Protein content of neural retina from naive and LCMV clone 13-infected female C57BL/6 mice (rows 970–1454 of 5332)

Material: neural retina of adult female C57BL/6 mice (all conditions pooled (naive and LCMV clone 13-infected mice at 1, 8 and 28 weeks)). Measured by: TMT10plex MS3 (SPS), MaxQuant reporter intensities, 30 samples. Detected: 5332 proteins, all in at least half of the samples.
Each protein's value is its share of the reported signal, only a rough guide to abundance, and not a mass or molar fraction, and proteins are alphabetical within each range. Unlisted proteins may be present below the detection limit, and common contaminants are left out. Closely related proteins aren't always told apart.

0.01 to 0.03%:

| gene name | description |
| --- | --- |
| A2m | Alpha-2-macroglobulin-P |
| Abhd6 | Monoacylglycerol lipase ABHD6 |
| Ablim1 | Actin-binding LIM protein 1 |
| Acaa1a/Acaa1b | 3-ketoacyl-CoA thiolase A, peroxisomal |
| Acat2 | Acetyl-CoA acetyltransferase, cytosolic |
| Acsl3 | Fatty acid CoA ligase Acsl3 |
| Actr1b | Beta-centractin |
| Actr2 | Actin-related protein 2 |
| Add2 | Beta-adducin |
| Adk | Adenosine kinase |
| Adsl | Adenylosuccinate lyase |
| Afdn | Afadin |
| Aip | AH receptor-interacting protein |
| Ak4 | Adenylate kinase 4, mitochondrial |
| Akap12 | A-kinase anchor protein 12 |
| Akr1e2 | 1,5-anhydro-D-fructose reductase |
| Alg2 | Alpha-1,3/1,6-mannosyltransferase ALG2 |
| Ank3 | Ankyrin-3 |
| Anxa2 | Annexin A2 |
| Ap1g1 | AP-1 complex subunit gamma-1 |
| Ap2s1 | AP-2 complex subunit sigma |
| Ap3m2 | AP-3 complex subunit mu-2 |
| Apeh | Acylamino-acid-releasing enzyme |
| Apool | MICOS complex subunit Mic27 |
| Arfgef1 | Brefeldin A-inhibited guanine nucleotide-exchange protein 1 |
| Arl6ip5 | PRA1 family protein 3 |
| Arl8a | ADP-ribosylation factor-like protein 8A |
| Arpc1a | Actin-related protein 2/3 complex subunit 1A |
| Arr3 | Arrestin-C |
| As3mt | Arsenite methyltransferase |
| Atp5me | ATP synthase F(0) complex subunit e, mitochondrial |
| Atp6v1f | V-type proton ATPase subunit F |
| Baz1b | Tyrosine-protein kinase BAZ1B |
| Bbs1 | BBSome complex member BBS1 |
| Bbs4 | BBSome complex member BBS4 |
| Bbs7 | BBSome complex member BBS7 |
| Bclaf1 | Bcl-2-associated transcription factor 1 |
| Bdh1 | D-beta-hydroxybutyrate dehydrogenase, mitochondrial |
| Brd3 | Bromodomain-containing protein 3 |
| Bub3 | Mitotic checkpoint protein BUB3 |
| Bzw2 | eIF5-mimic protein 1 |
| C2cd2l | Phospholipid transfer protein C2CD2L |
| Ca14 | Carbonic anhydrase 14 |
| Cab39 | Calcium-binding protein 39 |
| Cacna2d2 | Voltage-dependent calcium channel subunit alpha-2/delta-2 |
| Camk2b | Calcium/calmodulin-dependent protein kinase type II subunit beta |
| Camkv | CaM kinase-like vesicle-associated protein |
| Caprin1 | Caprin-1 |
| Capza2 | F-actin-capping protein subunit alpha-2 |
| Cars1 | Cysteine--tRNA ligase, cytoplasmic |
| Cask | Peripheral plasma membrane protein CASK |
| Casz1 | Zinc finger protein castor homolog 1 |
| Cat | Catalase |
| Cbx1 | Chromobox protein homolog 1 |
| Cdh2 | Cadherin-2 |
| Cdk5 | Cyclin-dependent kinase 5 |
| Cds2 | Phosphatidate cytidylyltransferase 2 |
| Cfdp1 | Craniofacial development protein 1 |
| Chmp4b | Charged multivesicular body protein 4b |
| Clic6 | Chloride intracellular channel protein 6 |
| Clip1 | CAP-Gly domain-containing linker protein 1 |
| Clu | Clusterin |
| Cnn3 | Calponin-3 |
| Cnot1 | CCR4-NOT transcription complex subunit 1 |
| Copg2 | Coatomer subunit gamma-2 |
| Cops3 | COP9 signalosome complex subunit 3 |
| Cops6 | COP9 signalosome complex subunit 6 |
| Cops8 | COP9 signalosome complex subunit 8 |
| Coro1b | Coronin-1B |
| Cox6b1 | Cytochrome c oxidase subunit 6B1 |
| Cpt1a | Carnitine O-palmitoyltransferase 1, liver isoform |
| Cpt2 | Carnitine O-palmitoyltransferase 2, mitochondrial |
| Crx | Cone-rod homeobox protein |
| Csde1 | Cold shock domain-containing protein E1 |
| Ctnna2 | Catenin alpha-2 |
| Cul1 | Cullin-1 |
| Cyb5r1 | NADH-cytochrome b5 reductase 1 |
| Dbn1 | Drebrin |
| Dbnl | Drebrin-like protein |
| Dctn4 | Dynactin subunit 4 |
| Ddx19a | ATP-dependent RNA helicase DDX19A |
| Ddx42 | ATP-dependent RNA helicase DDX42 |
| Dgke | Diacylglycerol kinase epsilon |
| Dis3 | Exosome complex exonuclease RRP44 |
| Dmd | Dystrophin |
| Dnajb11 | DnaJ homolog subfamily B member 11 |
| Dpp3 | Dipeptidyl peptidase 3 |
| Eef1d | Elongation factor 1-delta |
| Efhd2 | EF-hand domain-containing protein D2 |
| Ehd3 | EH domain-containing protein 3 |
| Eif3b | Eukaryotic translation initiation factor 3 subunit B |
| Eif3d | Eukaryotic translation initiation factor 3 subunit D |
| Eif4b | Eukaryotic translation initiation factor 4B |
| Eif4g1 | Eukaryotic translation initiation factor 4 gamma 1 |
| Eif4g2 | Eukaryotic translation initiation factor 4 gamma 2 |
| Eif4g3 | Eukaryotic translation initiation factor 4 gamma 3 |
| Elmod2 | ELMO domain-containing protein 2 |
| Eloc | Elongin-C |
| Eno3 | Beta-enolase |
| Ephx2 | Bifunctional epoxide hydrolase 2 |
| Eps15l1 | Epidermal growth factor receptor substrate 15-like 1 |
| Fahd2a | Oxaloacetate tautomerase Fahd2a, mitochondrial |
| Fam98b | Protein FAM98B |
| Farsa | Phenylalanine--tRNA ligase alpha subunit |
| Fhl1 | Four and a half LIM domains protein 1 |
| Fkbp3 | Peptidyl-prolyl cis-trans isomerase FKBP3 |
| Flnb | Filamin-B |
| Fn3krp | Ketosamine-3-kinase |
| Fth1 | Ferritin heavy chain |
| Fto | Alpha-ketoglutarate-dependent dioxygenase FTO |
| Fundc2 | FUN14 domain-containing protein 2 |
| Fyco1 | FYVE and coiled-coil domain-containing protein 1 |
| G3bp2 | Ras GTPase-activating protein-binding protein 2 |
| Gad1 | Glutamate decarboxylase 1 |
| Gad2 | Glutamate decarboxylase 2 |
| Gdap1 | Ganglioside-induced differentiation-associated protein 1 |
| Get3 | ATPase GET3 |
| Glrx3 | Glutaredoxin-3 |
| Gmfb | Glia maturation factor beta |
| Gna11 | Guanine nucleotide-binding protein subunit alpha-11 |
| Gnaq | Guanine nucleotide-binding protein G(q) subunit alpha |
| Gnas | Guanine nucleotide-binding protein G(s) subunit alpha isoforms short |
| Gnb2 | Guanine nucleotide-binding protein G(I)/G(S)/G(T) subunit beta-2 |
| Gsk3b | Glycogen synthase kinase-3 beta |
| Gsn | Gelsolin |
| Gspt1 | Eukaryotic peptide chain release factor GTP-binding subunit ERF3A |
| Gsto1 | Glutathione S-transferase omega-1 |
| Gtf2f2 | General transcription factor IIF subunit 2 |
| Gucy1b1 | Guanylate cyclase soluble subunit beta-1 |
| Hagh | Hydroxyacylglutathione hydrolase, mitochondrial |
| Hars1 | Histidine--tRNA ligase, cytoplasmic |
| Hdhd2 | Haloacid dehalogenase-like hydrolase domain-containing protein 2 |
| Hgs | Hepatocyte growth factor-regulated tyrosine kinase substrate |
| Hmgn5 | High mobility group nucleosome-binding domain-containing protein 5 |
| Hnrnpdl | Heterogeneous nuclear ribonucleoprotein D-like |
| Hpca | Neuron-specific calcium-binding protein hippocalcin |
| Hpx | Hemopexin |
| Hsd17b4 | Peroxisomal multifunctional enzyme type 2 |
| Hsdl1 | Inactive hydroxysteroid dehydrogenase-like protein 1 |
| Hsph1 | Heat shock protein 105 kDa |
| Ide | Insulin-degrading enzyme |
| Ik | Protein Red |
| Itpa | Inosine triphosphate pyrophosphatase |
| Kif1a | Kinesin-like protein KIF1A |
| Kif21a | Kinesin-like protein KIF21A |
| Kif5c | Kinesin heavy chain isoform 5C |
| Klc1 | Kinesin light chain 1 |
| Lamb2 | Laminin subunit beta-2 |
| Lamc1 | Laminin subunit gamma-1 |
| Lap3 | Cytosol aminopeptidase |
| Lars1 | Leucine--tRNA ligase, cytoplasmic |
| Lgals1 | Galectin-1 |
| Lgalsl | Galectin-related protein |
| Lin7a | Protein lin-7 homolog A |
| Lin7c | Protein lin-7 homolog C |
| Lmf1 | Lipase maturation factor 1 |
| Lrba | Lipopolysaccharide-responsive and beige-like anchor protein |
| Lrpap1 | Alpha-2-macroglobulin receptor-associated protein |
| Magoh/Magohb | Protein mago nashi homolog |
| Mapk3 | Mitogen-activated protein kinase 3 |
| Mat2a | S-adenosylmethionine synthase isoform type-2 |
| Mb | Myoglobin |
| Mcu | Calcium uniporter protein, mitochondrial |
| Me2 | NAD-dependent malic enzyme, mitochondrial |
| Mgll | Monoglyceride lipase |
| Mia3 | Transport and Golgi organization protein 1 homolog |
| Mpc2 | Mitochondrial pyruvate carrier 2 |
| Mtarc2 | Mitochondrial amidoxime reducing component 2 |
| Mtch2 | Mitochondrial carrier homolog 2 |
| Mtdh | Protein LYRIC |
| Mthfd1l | Monofunctional C1-tetrahydrofolate synthase, mitochondrial |
| Mtpn | Myotrophin |
| Mtrex | Exosome RNA helicase MTR4 |
| Mybbp1a | Myb-binding protein 1A |
| Naca | Nascent polypeptide-associated complex subunit alpha, muscle-specific form |
| Nae1 | NEDD8-activating enzyme E1 regulatory subunit |
| Nap1l4 | Nucleosome assembly protein 1-like 4 |
| Naxd | ATP-dependent (S)-NAD(P)H-hydrate dehydratase |
| Naxe | NAD(P)H-hydrate epimerase |
| Ncam2 | Neural cell adhesion molecule 2 |
| Nceh1 | Neutral cholesterol ester hydrolase 1 |
| Ndrg3 | Protein NDRG3 |
| Ndufa12 | NADH dehydrogenase [ubiquinone] 1 alpha subcomplex subunit 12 |
| Ndufa7 | NADH dehydrogenase [ubiquinone] 1 alpha subcomplex subunit 7 |
| Ndufb10 | NADH dehydrogenase [ubiquinone] 1 beta subcomplex subunit 10 |
| Nefl | Neurofilament light polypeptide |
| Nefm | Neurofilament medium polypeptide |
| Negr1 | Neuronal growth regulator 1 |
| Nit2 | Omega-amidase NIT2 |
| Nmt1 | Glycylpeptide N-tetradecanoyltransferase 1 |
| Nqo1 | NAD(P)H dehydrogenase [quinone] 1 |
| Nudt21 | Cleavage and polyadenylation specificity factor subunit 5 |
| Nup93 | Nuclear pore complex protein Nup93 |
| Ogt | UDP-N-acetylglucosamine--peptide N-acetylglucosaminyltransferase 110 kDa subunit |
| Opn1mw | Medium-wave-sensitive opsin 1 |
| Optn | Optineurin |
| Parp1 | Poly [ADP-ribose] polymerase 1 |
| Pcca | Propionyl-CoA carboxylase alpha chain, mitochondrial |
| Pcna | Proliferating cell nuclear antigen |
| Pcnp | PEST proteolytic signal-containing nuclear protein |
| Pdia6 | Protein disulfide-isomerase A6 |
| Pfkfb2 | 6-phosphofructo-2-kinase/fructose-2,6-bisphosphatase 2 |
| Pfn2 | Profilin-2 |
| Phgdh | D-3-phosphoglycerate dehydrogenase |
| Pi4ka | Phosphatidylinositol 4-kinase alpha |
| Pip4k2b | Phosphatidylinositol 5-phosphate 4-kinase type-2 beta |
| Plpp3 | Phospholipid phosphatase 3 |
| Pls3 | Plastin-3 |
| Poldip3 | Polymerase delta-interacting protein 3 |
| Polr2a | DNA-directed RNA polymerase II subunit RPB1 |
| Polr2b | DNA-directed RNA polymerase II subunit RPB2 |
| Ppp1ca | Serine/threonine-protein phosphatase PP1-alpha catalytic subunit |
| Ppp2cb | Serine/threonine-protein phosphatase 2A catalytic subunit beta isoform |
| Ppp2r2a | Serine/threonine-protein phosphatase 2A 55 kDa regulatory subunit B alpha isoform |
| Ppp2r5e | Serine/threonine-protein phosphatase 2A 56 kDa regulatory subunit epsilon isoform |
| Ppp3r1 | Calcineurin subunit B type 1 |
| Ppp5c | Serine/threonine-protein phosphatase 5 |
| Prepl | Prolyl endopeptidase-like |
| Prkar2b | cAMP-dependent protein kinase type II-beta regulatory subunit |
| Prkca | Protein kinase C alpha type |
| Prpf31 | U4/U6 small nuclear ribonucleoprotein Prp31 |
| Prpf6 | Pre-mRNA-processing factor 6 |
| Prpsap2 | Phosphoribosyl pyrophosphate synthase-associated protein 2 |
| Psap | Prosaposin |
| Psmb3 | Proteasome subunit beta type-3 |
| Psmb4 | Proteasome subunit beta type-4 |
| Psmd4 | 26S proteasome non-ATPase regulatory subunit 4 |
| Psmd6 | 26S proteasome non-ATPase regulatory subunit 6 |
| Psme1 | Proteasome activator complex subunit 1 |
| Ptges2 | Prostaglandin E synthase 2 |
| Ptges3 | Prostaglandin E synthase 3 |
| Ptpa | Serine/threonine-protein phosphatase 2A activator |
| Ptpn11 | Tyrosine-protein phosphatase non-receptor type 11 |
| Qars1 | Glutamine--tRNA ligase |
| Rab3c | Ras-related protein Rab-3C |
| Rab5c | Ras-related protein Rab-5C |
| Rab6a | Ras-related protein Rab-6A |
| Rab8a | Ras-related protein Rab-8A |
| Ranbp3 | Ran-binding protein 3 |
| Rap1a | Ras-related protein Rap-1A |
| Rbbp9 | Serine hydrolase RBBP9 |
| Rbm25 | RNA-binding protein 25 |
| Rbm26 | RNA-binding protein 26 |
| Rbm39 | RNA-binding protein 39 |
| Rcc1 | Regulator of chromosome condensation |
| Rcc2 | Protein RCC2 |
| Rcn1 | Reticulocalbin-1 |
| Rcn2 | Reticulocalbin-2 |
| Rdh11 | Retinol dehydrogenase 11 |
| Reep5 | Receptor expression-enhancing protein 5 |
| Reep6 | Receptor expression-enhancing protein 6 |
| Rhot2 | Mitochondrial Rho GTPase 2 |
| Rida | 2-iminobutanoate/2-iminopropanoate deaminase |
| Rmdn3 | Regulator of microtubule dynamics protein 3 |
| Rnpep | Aminopeptidase B |
| Rpa1 | Replication protein A 70 kDa DNA-binding subunit |
| Rpl18 | Large ribosomal subunit protein eL18 |
| Rpl19 | Large ribosomal subunit protein eL19 |
| Rpl27 | Large ribosomal subunit protein eL27 |
| Rpl32 | Large ribosomal subunit protein eL32 |
| Rpl8 | Large ribosomal subunit protein uL2 |
| Rplp1 | Large ribosomal subunit protein P1 |
| Rprd1b | Regulation of nuclear pre-mRNA domain-containing protein 1B |
| Rps15a | Small ribosomal subunit protein uS8 |
| Rps25 | Small ribosomal subunit protein eS25 |
| Rps26 | Small ribosomal subunit protein eS26 |
| Rsl1d1 | Ribosomal L1 domain-containing protein 1 |
| Rtn3 | Reticulon-3 |
| Sart3 | Spliceosome associated factor 3, U4/U6 recycling protein |
| Scamp5 | Secretory carrier-associated membrane protein 5 |
| Sec23a | Protein transport protein Sec23A |
| Septin2 | Septin-2 |
| Septin6 | Septin-6 |
| Septin8 | Septin-8 |
| Serpina1b | Alpha-1-antitrypsin 1-2 |
| Sfxn1 | Sideroflexin-1 |
| Sgip1 | SH3-containing GRB2-like protein 3-interacting protein 1 |
| Sgta | Small glutamine-rich tetratricopeptide repeat-containing protein alpha |
| Slc16a3 | Monocarboxylate transporter 4 |
| Slc27a1 | Long-chain fatty acid transport protein 1 |
| Slc38a3 | Sodium-coupled neutral amino acid transporter 3 |
| Sltm | SAFB-like transcription modulator |
| Smarca2 | SWI/SNF-related matrix-associated actin-dependent regulator of chromatin subfamily A member 2 |
| Smarca4 | SWI/SNF-related matrix-associated actin-dependent regulator of chromatin subfamily A member 4 |
| Sms | Spermine synthase |
| Smu1 | WD40 repeat-containing protein SMU1 |
| Snrpb/Snrpn | Small nuclear ribonucleoprotein-associated protein B |
| Snw1 | SNW domain-containing protein 1 |
| Snx1 | Sorting nexin-1 |
| Snx12 | Sorting nexin-12 |
| Spag7 | Sperm-associated antigen 7 |
| Srp68 | Signal recognition particle subunit SRP68 |
| Srsf4 | Serine/arginine-rich splicing factor 4 |
| Stag2 | Cohesin subunit SA-2 |
| Stat1 | Signal transducer and activator of transcription 1 |
| Strap | Serine-threonine kinase receptor-associated protein |
| Strbp | Spermatid perinuclear RNA-binding protein |
| Sugp2 | SURP and G-patch domain-containing protein 2 |
| Sugt1 | Protein SGT1 homolog |
| Sumo2 | Small ubiquitin-related modifier 2 |
| Supt16h | FACT complex subunit SPT16 |
| Syne1 | Nesprin-1 |
| Syngr1 | Synaptogyrin-1 |
| Tagln3 | Transgelin-3 |
| Tdrd7 | Tudor domain-containing protein 7 |
| Tfrc | Transferrin receptor protein 1 |
| Tmed9 | Transmembrane emp24 domain-containing protein 9 |
| Tmod2 | Tropomodulin-2 |
| Tmx1 | Thioredoxin-related transmembrane protein 1 |
| Tmx3 | Protein disulfide-isomerase TMX3 |
| Tnfaip3 | Tumor necrosis factor alpha-induced protein 3 |
| Tnpo1 | Transportin-1 |
| Tpt1 | Translationally-controlled tumor protein |
| Trim2 | Tripartite motif-containing protein 2 |
| Tuba1a/Tuba3a | Tubulin alpha-1A chain |
| Txnl1 | Thioredoxin-like protein 1 |
| Txnrd1 | Thioredoxin reductase 1, cytoplasmic |
| U2af1 | Splicing factor U2AF 35 kDa subunit |
| Uba3 | NEDD8-activating enzyme E1 catalytic subunit |
| Ube2v2 | Ubiquitin-conjugating enzyme E2 variant 2 |
| Ube3a | Ubiquitin-protein ligase E3A |
| Ubqln2 | Ubiquilin-2 |
| Ubr4 | E3 ubiquitin-protein ligase UBR4 |
| Ugp2 | UTP--glucose-1-phosphate uridylyltransferase |
| Vat1 | Synaptic vesicle membrane protein VAT-1 homolog |
| Vrk1 | Serine/threonine-protein kinase VRK1 |
| Wbp11 | WW domain-binding protein 11 |
| Xpnpep1 | Xaa-Pro aminopeptidase 1 |
| Xpo5 | Exportin-5 |
| Ybx3 | Y-box-binding protein 3 |
| Ykt6 | Synaptobrevin homolog YKT6 |
| Znf385a | Zinc finger protein 385A |
| Znf638 | Zinc finger protein 638 |

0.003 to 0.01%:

| gene name | description |
| --- | --- |
| Abcb7 | Iron-sulfur clusters transporter ABCB7, mitochondrial |
| Abce1 | ATP-binding cassette sub-family E member 1 |
| Abhd14b | Putative protein-lysine deacylase ABHD14B |
| Acadl | Long-chain specific acyl-CoA dehydrogenase, mitochondrial |
| Acadsb | Short/branched chain specific acyl-CoA dehydrogenase, mitochondrial |
| Actr10 | Actin-related protein 10 |
| Aimp1 | Aminoacyl tRNA synthase complex-interacting multifunctional protein 1 |
| Ampd2 | AMP deaminase 2 |
| Ank1 | Ankyrin-1 |
| Ap1m1 | AP-1 complex subunit mu-1 |
| Apoa1 | Apolipoprotein A-I |
| Apoo | MICOS complex subunit Mic26 |
| Atad1 | Outer mitochondrial transmembrane helix translocase |
| Atox1 | Copper transport protein ATOX1 |
| Bbs2 | BBSome complex member BBS2 |
| Blvra | Biliverdin reductase A |
| Bzw1 | eIF5-mimic protein 2 |
| Cacna2d1 | Voltage-dependent calcium channel subunit alpha-2/delta-1 |
| Capza1 | F-actin-capping protein subunit alpha-1 |
| Cav1 | Caveolin-1 |
| Cbx5 | Chromobox protein homolog 5 |
| Cdc42bpb | Serine/threonine-protein kinase MRCK beta |
| Cdc42ep4 | Cdc42 effector protein 4 |
| Celf2 | CUGBP Elav-like family member 2 |
| Cherp | Calcium homeostasis endoplasmic reticulum protein |
| Ciapin1 | Anamorsin |
| Cpsf6 | Cleavage and polyadenylation specificity factor subunit 6 |
| Cpsf7 | Cleavage and polyadenylation specificity factor subunit 7 |
| Crnkl1 | Crooked neck-like protein 1 |
| Crygs | Gamma-crystallin S |
| Csnk2b | Casein kinase II subunit beta |
| Cul4b | Cullin-4B |
| Cutc | Copper homeostasis protein cutC homolog |
| Cyc1 | Cytochrome c1, heme protein, mitochondrial |
| Ddost | Dolichyl-diphosphooligosaccharide--protein glycosyltransferase 48 kDa subunit |
| Dido1 | Death-inducer obliterator 1 |
| Dnaja1 | DnaJ homolog subfamily A member 1 |
| Dnajc11 | DnaJ homolog subfamily C member 11 |
| Eif3i | Eukaryotic translation initiation factor 3 subunit I |
| Eif3j1/Eif3j2 | Eukaryotic translation initiation factor 3 subunit J-A |
| Eif4h | Eukaryotic translation initiation factor 4H |
| Enoph1 | Enolase-phosphatase E1 |
| Ephx1 | Epoxide hydrolase 1 |
| Ergic1 | Endoplasmic reticulum-Golgi intermediate compartment protein 1 |
| Erp29 | Endoplasmic reticulum resident protein 29 |
| Fabp3 | Fatty acid-binding protein, heart |
| Fen1 | Flap endonuclease 1 |
| Gart | Trifunctional purine biosynthetic protein adenosine-3 |
| Gdpd1 | Lysophospholipase D GDPD1 |
| Ggps1 | Geranylgeranyl pyrophosphate synthase |
| Ghitm | Growth hormone-inducible transmembrane protein |
| Gnat2 | Guanine nucleotide-binding protein G(t) subunit alpha-2 |
| Gpd1l | Glycerol-3-phosphate dehydrogenase 1-like protein |
| Gps1 | COP9 signalosome complex subunit 1 |
| Gsr | Glutathione reductase, mitochondrial |
| Gtpbp1 | GTP-binding protein 1 |
| Hdac2 | Histone deacetylase 2 |
| Hook1 | Protein Hook homolog 1 |
| Hpcal1 | Hippocalcin-like protein 1 |
| Igsf8 | Immunoglobulin superfamily member 8 |
| Inpp1 | Inositol polyphosphate 1-phosphatase |
| Iqsec3 | IQ motif and SEC7 domain-containing protein 3 |
| Itgav | Integrin alpha-V |
| Kcnb1 | Potassium voltage-gated channel subfamily B member 1 |
| Kdsr | 3-ketodihydrosphingosine reductase |
| Kpna2 | Importin subunit alpha-1 |
| Kras | GTPase KRas |
| Lima1 | LIM domain and actin-binding protein 1 |
| Lrrc57 | Leucine-rich repeat-containing protein 57 |
| Lsm2 | U6 snRNA-associated Sm-like protein LSm2 |
| Lypla1 | Acyl-protein thioesterase 1 |
| Mab21l1 | Putative nucleotidyltransferase MAB21L1 |
| Map1lc3a | Microtubule-associated protein 1 light chain 3 alpha |
| Map7 | Ensconsin |
| Mapre1 | Microtubule-associated protein RP/EB family member 1 |
| Naa15 | N-alpha-acetyltransferase 15, NatA auxiliary subunit |
| Nans | N-acetylneuraminate-9-phosphate synthase |
| Ncbp1 | Nuclear cap-binding protein subunit 1 |
| Ndufa5 | NADH dehydrogenase [ubiquinone] 1 alpha subcomplex subunit 5 |
| Ndufb4 | NADH dehydrogenase [ubiquinone] 1 beta subcomplex subunit 4 |
| Ndufb9 | NADH dehydrogenase [ubiquinone] 1 beta subcomplex subunit 9 |
| Ndufs5 | NADH dehydrogenase [ubiquinone] iron-sulfur protein 5 |
| Necap1 | Adaptin ear-binding coat-associated protein 1 |
| Nipsnap1 | Protein NipSnap homolog 1 |
| Nlgn3 | Neuroligin-3 |
| Nt5c3a | Cytosolic 5'-nucleotidase 3A |
| Nucks1 | Nuclear ubiquitous casein and cyclin-dependent kinase substrate 1 |
| Nup98 | Nuclear pore complex protein Nup98-Nup96 |
| Oga | Protein O-GlcNAcase |
| Osbp | Oxysterol-binding protein 1 |
| Pabpn1 | Polyadenylate-binding protein 2 |
| Padi2 | Protein-arginine deiminase type-2 |
| Pank4 | 4'-phosphopantetheine phosphatase |
| Pccb | Propionyl-CoA carboxylase beta chain, mitochondrial |
| Pcif1 | mRNA (2'-O-methyladenosine-N(6)-)-methyltransferase |
| Pde6d | Retinal rod rhodopsin-sensitive cGMP 3',5'-cyclic phosphodiesterase subunit delta |
| Pgrmc1 | Membrane-associated progesterone receptor component 1 |
| Pip4k2c | Phosphatidylinositol 5-phosphate 4-kinase type-2 gamma |
| Plaa | Phospholipase A-2-activating protein |
| Pnn | Pinin |
| Ppil1 | Peptidyl-prolyl cis-trans isomerase-like 1 |
| Ppm1g | Protein phosphatase 1G |
| Ppp1r2 | Protein phosphatase inhibitor 2 |
| Prmt5 | Protein arginine N-methyltransferase 5 |
| Psmd12 | 26S proteasome non-ATPase regulatory subunit 12 |
| Psmd14 | 26S proteasome non-ATPase regulatory subunit 14 |
| Ptbp1 | Polypyrimidine tract-binding protein 1 |
| Ptprz1 | Receptor-type tyrosine-protein phosphatase zeta |
| Pygl | Glycogen phosphorylase, liver form |
| Pzp | Pregnancy zone protein |
| Ranbp1 | Ran-specific GTPase-activating protein |
| Rbbp7 | Histone-binding protein RBBP7 |
| Rbm12 | RNA-binding protein 12 |
| Rdh5 | Retinol dehydrogenase 5 |
| Rock2 | Rho-associated protein kinase 2 |
| Rpl15 | Large ribosomal subunit protein eL15 |
| Rpl30 | Large ribosomal subunit protein eL30 |
| Rps15 | Small ribosomal subunit protein uS19 |
| Rrbp1 | Ribosome-binding protein 1 |
| Sart1 | U4/U6.U5 tri-snRNP-associated protein 1 |
| Sccpdh | Saccharopine dehydrogenase-like oxidoreductase |
| Scrn3 | Secernin-3 |
| Sdr39u1 | Epimerase family protein SDR39U1 |
| Sec62 | Translocation protein SEC62 |
| Serpinb6 | Serpin B6 |
| Sirpa | Tyrosine-protein phosphatase non-receptor type substrate 1 |
| Slc2a3 | Solute carrier family 2, facilitated glucose transporter member 3 |
| Slk | STE20-like serine/threonine-protein kinase |
| Smap1 | Stromal membrane-associated protein 1 |
| Snrnp40 | U5 small nuclear ribonucleoprotein 40 kDa protein |
| Snrpa | U1 small nuclear ribonucleoprotein A |
| Snrpa1 | U2 small nuclear ribonucleoprotein A' |
| Snx5 | Sorting nexin-5 |
| Snx6 | Sorting nexin-6 |
| Sord | Sorbitol dehydrogenase |
| Src | Proto-oncogene tyrosine-protein kinase Src |
| Srrm1 | Serine/arginine repetitive matrix protein 1 |
| Srrm2 | Serine/arginine repetitive matrix protein 2 |
| Ssrp1 | FACT complex subunit SSRP1 |
| Tiprl | TIP41-like protein |
| Tmem65 | Transmembrane protein 65 |
| Tom1l2 | TOM1-like protein 2 |
| Tpp2 | Tripeptidyl-peptidase 2 |
| Tra2b | Transformer-2 protein homolog beta |
| Tsg101 | Tumor susceptibility gene 101 protein |
| Ube2i | SUMO-conjugating enzyme UBC9 |
| Ublcp1 | Ubiquitin-like domain-containing CTD phosphatase 1 |
| Uqcrq | Cytochrome b-c1 complex subunit 8 |
| Usp39 | Ubiquitin carboxyl-terminal hydrolase 39 |
| Usp47 | Ubiquitin carboxyl-terminal hydrolase 47 |
| Xpo7 | Exportin-7 |
| Xrn2 | 5'-3' exoribonuclease 2 |